**CLC-G, Putative chloride channel-like protein CLC-g in Arabidopsis thaliana [P60300]**

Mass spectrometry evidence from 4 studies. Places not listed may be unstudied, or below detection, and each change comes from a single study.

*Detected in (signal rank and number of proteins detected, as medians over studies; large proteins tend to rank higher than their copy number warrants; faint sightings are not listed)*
• root; #4500 of 7800 (2 studies, 3600 to 5500)
• whole plant; #6300 of 10000 (1 study)

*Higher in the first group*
• carbon starvation vs control with carbon, in atg8 nine-gene mutant [Arabidopsis thaliana plants]: 3.5x (n=4)

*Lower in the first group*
• nitrogen starvation vs control with nitrogen [Arabidopsis thaliana Col-0 plants]: 2.6x (n=4)